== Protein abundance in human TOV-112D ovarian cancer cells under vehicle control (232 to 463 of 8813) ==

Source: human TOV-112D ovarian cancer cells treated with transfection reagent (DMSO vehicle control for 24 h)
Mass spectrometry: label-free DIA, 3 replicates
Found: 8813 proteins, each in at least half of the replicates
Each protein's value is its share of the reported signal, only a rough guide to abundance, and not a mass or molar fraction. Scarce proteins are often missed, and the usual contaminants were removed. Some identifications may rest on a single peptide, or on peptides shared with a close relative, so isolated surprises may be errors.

232. RPL36 [Q9Y3U8] [0.066%]
233. PDIA4 [P13667] [0.064%]
234. ACTN1 [P12814] [0.064%]
235. ELAVL1 [Q15717] [0.064%]
236. PSMA7 [O14818] [0.063%]
237. GOT2 [P00505] [0.063%]
238. CANX [P27824] [0.063%]
239. PTGES3 [Q15185] [0.063%]
240. ATP5PO [P48047] [0.063%]
241. RAB7A [P51149] [0.063%]
242. RPL10A [P62906] [0.062%]
243. RPL26L1 [Q9UNX3] [0.062%]
244. ERP29 [P30040] [0.062%]
245. CKAP4 [Q07065] [0.062%]
246. HNRNPL [P14866] [0.062%]
247. YWHAQ [P27348] [0.062%]
248. MYL6 [P60660] [0.06%]
249. EIF3A [Q14152] [0.06%]
250. DDT [P30046] [0.06%]
251. HSPB1 [P04792] [0.059%]
252. PARK7 [Q99497] [0.059%]
253. COX4I1 [P13073] [0.059%]
254. HADHB [P55084] [0.059%]
255. HADHA [P40939] [0.059%]
256. HSP90AB2P [Q58FF8] [0.059%]
257. MT-CO2 [P00403] [0.058%]
258. PSMC3 [P17980] [0.058%]
259. SNRPD1 [P62314] [0.058%]
260. MRPL12 [P52815] [0.057%]
261. KHSRP [Q92945] [0.056%]
262. SHMT2 [P34897] [0.056%]
263. CCT7 [Q99832] [0.056%]
264. SRSF7 [Q16629] [0.056%]
265. HMGB3 [O15347] [0.056%]
266. RPS20 [P60866] [0.056%]
267. NFKB1 [P19838] [0.056%]
268. RPL23 [P62829] [0.056%]
269. RAB15 [P59190] [0.056%]
270. HMGB1 [P09429] [0.055%]
271. ARHGDIA [P52565] [0.055%]
272. HSPA4 [P34932] [0.055%]
273. FKBP1A [P62942] [0.055%]
274. AHNAK [Q09666] [0.055%]
275. PGD [P52209] [0.054%]
276. FKBP10 [Q96AY3] [0.054%]
277. CLIC1 [O00299] [0.054%]
278. GART [P22102] [0.054%]
279. NASP [P49321] [0.054%]
280. KPNA2 [P52292] [0.054%]
281. GSTO1 [P78417] [0.054%]
282. TUBA1A [Q71U36] [0.054%]
283. PA2G4 [Q9UQ80] [0.053%]
284. MYL6B [P14649] [0.053%]
285. TKT [P29401] [0.053%]
286. ALYREF [Q86V81] [0.053%]
287. CACYBP [Q9HB71] [0.053%]
288. RPN1 [P04843] [0.053%]
289. TPM3 [P06753] [0.052%]
290. FLNA [P21333] [0.052%]
291. RALYL [Q86SE5] [0.052%]
292. RPL35A [P18077] [0.052%]
293. PRDM10 [Q9NQV6] [0.052%]
294. PSAP [P07602] [0.052%]
295. MCM7 [P33993] [0.052%]
296. RPS9 [P46781] [0.052%]
297. PPP4R1 [Q8TF05] [0.051%]
298. DBI [P07108] [0.051%]
299. HNRNPA0 [Q13151] [0.051%]
300. TRIM28 [Q13263] [0.051%]
301. SERPINH1 [P50454] [0.051%]
302. SRSF9 [Q13242] [0.051%]
303. STRBP [Q96SI9] [0.05%]
304. TPM1 [P09493] [0.05%]
305. ISYNA1 [Q9NPH2] [0.05%]
306. MCM6 [Q14566] [0.05%]
307. DDX21 [Q9NR30] [0.05%]
308. PSMA5 [P28066] [0.05%]
309. TJP1 [Q07157] [0.049%]
310. YWHAG [P61981] [0.049%]
311. HDGF [P51858] [0.049%]
312. RNH1 [P13489] [0.049%]
313. COX7C [P15954] [0.049%]
314. MCM5 [P33992] [0.048%]
315. CAPZA2 [P47755] [0.048%]
316. EIF2S1 [P05198] [0.048%]
317. GANAB [Q14697] [0.048%]
318. U2AF2 [P26368] [0.048%]
319. TPT1 [P13693] [0.047%]
320. SRSF5 [Q13243] [0.047%]
321. IPO5 [O00410] [0.047%]
322. ACLY [P53396] [0.047%]
323. RPL35 [P42766] [0.047%]
324. KRAS [P01116] [0.047%]
325. VAT1 [Q99536] [0.047%]
326. TIMM13 [Q9Y5L4] [0.047%]
327. RSL1D1 [O76021] [0.046%]
328. SLIRP [Q9GZT3] [0.046%]
329. SNRNP70 [P08621] [0.046%]
330. ARPC4 [P59998] [0.046%]
331. RTN4 [Q9NQC3] [0.046%]
332. TOMM40 [O96008] [0.046%]
333. CAPZA1 [P52907] [0.046%]
334. SSR4 [P51571] [0.045%]
335. UBE2L3 [P68036] [0.045%]
336. PCNA [P12004] [0.045%]
337. ESD [P10768] [0.045%]
338. RPS17 [P08708] [0.045%]
339. CAP1 [Q01518] [0.045%]
340. SNRPD3 [P62318] [0.045%]
341. MYH9 [P35579] [0.045%]
342. GNA13 [Q14344] [0.045%]
343. UBE2V2 [Q15819] [0.045%]
344. BANF1 [O75531] [0.045%]
345. GTF2H2/GTF2H2C [Q13888] [0.044%]
346. UBE2N [P61088] [0.044%]
347. HDAC2 [Q92769] [0.044%]
348. HSPA1A/HSPA1B [P0DMV8] [0.044%]
349. EIF3F [O00303] [0.044%]
350. RHOC [P08134] [0.044%]
351. PSMA6 [P60900] [0.044%]
352. HSD17B10 [Q99714] [0.044%]
353. DDX3X [O00571] [0.043%]
354. RPL5 [P46777] [0.043%]
355. FBL [P22087] [0.043%]
356. COL3A1 [P02461] [0.043%]
357. DDOST [P39656] [0.043%]
358. CAND1 [Q86VP6] [0.042%]
359. PAICS [P22234] [0.042%]
360. ST13 [P50502] [0.042%]
361. AIFM1 [O95831] [0.042%]
362. RAP1A [P62834] [0.042%]
363. RUVBL2 [Q9Y230] [0.042%]
364. STMN1 [P16949] [0.041%]
365. PARP1 [P09874] [0.041%]
366. RPN2 [P04844] [0.041%]
367. LTA4H [P09960] [0.041%]
368. SEC61B [P60468] [0.041%]
369. ALDOC [P09972] [0.041%]
370. CAPZB [P47756] [0.04%]
371. ATP5F1C [P36542] [0.04%]
372. IPO7 [O95373] [0.04%]
373. RPS27 [P42677] [0.04%]
374. PSMC6 [P62333] [0.04%]
375. BAG2 [O95816] [0.04%]
376. CTSD [P07339] [0.04%]
377. COX7A2 [P14406] [0.04%]
378. EIF4H [Q15056] [0.04%]
379. HMGB2 [P26583] [0.04%]
380. COX5A [P20674] [0.039%]
381. CBR1 [P16152] [0.039%]
382. CBX1 [P83916] [0.039%]
383. TFRC [P02786] [0.039%]
384. CTSA [P10619] [0.039%]
385. GPI [P06744] [0.039%]
386. PSMD2 [Q13200] [0.039%]
387. PRMT1 [Q99873] [0.039%]
388. RPL3 [P39023] [0.039%]
389. OLA1 [Q9NTK5] [0.038%]
390. WDR1 [O75083] [0.038%]
391. ANP32E [Q9BTT0] [0.038%]
392. PRKDC [P78527] [0.038%]
393. SKP1 [P63208] [0.038%]
394. MAPRE1 [Q15691] [0.038%]
395. GLOD4 [Q9HC38] [0.038%]
396. DUT [P33316] [0.038%]
397. CKB [P12277] [0.038%]
398. SEPTIN2 [Q15019] [0.038%]
399. BZW1 [Q7L1Q6] [0.038%]
400. VAPA [Q9P0L0] [0.038%]
401. FHIP2A [Q5W0V3] [0.038%]
402. PSMC2 [P35998] [0.037%]
403. PPP1CA [P62136] [0.037%]
404. RBM3 [P98179] [0.037%]
405. PRPF19 [Q9UMS4] [0.037%]
406. DYNC1H1 [Q14204] [0.037%]
407. RUVBL1 [Q9Y265] [0.036%]
408. CALU [O43852] [0.036%]
409. ITGAV [P06756] [0.036%]
410. BLVRB [P30043] [0.036%]
411. PSMB2 [P49721] [0.036%]
412. FUBP1 [Q96AE4] [0.036%]
413. RBBP4 [Q09028] [0.036%]
414. EIF1 [P41567] [0.036%]
415. PBDC1 [Q9BVG4] [0.035%]
416. UBQLN4 [Q9NRR5] [0.035%]
417. MAGOH/MAGOHB [P61326] [0.035%]
418. PGAM5 [Q96HS1] [0.035%]
419. UBE2I [P63279] [0.035%]
420. SRP9 [P49458] [0.035%]
421. HM13 [Q8TCT9] [0.035%]
422. VMA21 [Q3ZAQ7] [0.035%]
423. UQCRC2 [P22695] [0.035%]
424. MAP4 [P27816] [0.035%]
425. CSNK2B [P67870] [0.034%]
426. GINM1 [Q9NU53] [0.034%]
427. COPA [P53621] [0.034%]
428. HPRT1 [P00492] [0.034%]
429. HDLBP [Q00341] [0.034%]
430. FDPS [P14324] [0.034%]
431. PUF60 [Q9UHX1] [0.034%]
432. ETFA [P13804] [0.034%]
433. DYNLRB1 [Q9NP97] [0.034%]
434. EIF3H [O15372] [0.034%]
435. CSE1L [P55060] [0.034%]
436. ATP5F1D [P30049] [0.034%]
437. SF3B2 [Q13435] [0.034%]
438. ACTR3 [P61158] [0.033%]
439. DHX15 [O43143] [0.033%]
440. SSRP1 [Q08945] [0.033%]
441. CNPY2 [Q9Y2B0] [0.033%]
442. PSMB4 [P28070] [0.033%]
443. TOMM6 [Q96B49] [0.033%]
444. RARS1 [P54136] [0.033%]
445. ACAT1 [P24752] [0.033%]
446. ACADS [P16219] [0.033%]
447. UBE2K [P61086] [0.033%]
448. NDUFAB1 [O14561] [0.033%]
449. PSMD11 [O00231] [0.033%]
450. TUBB6 [Q9BUF5] [0.033%]
451. AARS1 [P49588] [0.033%]
452. BZW2 [Q9Y6E2] [0.032%]
453. PSMD12 [O00232] [0.032%]
454. ALDH1A1 [P00352] [0.032%]
455. PPP2CA [P67775] [0.032%]
456. CAD [P27708] [0.032%]
457. FEN1 [P39748] [0.032%]
458. NSDHL [Q15738] [0.032%]
459. ACTR2 [P61160] [0.032%]
460. PSMB5 [P28074] [0.032%]
461. MYL9 [P24844] [0.032%]
462. GLRX3 [O76003] [0.032%]
463. APRT [P07741] [0.032%]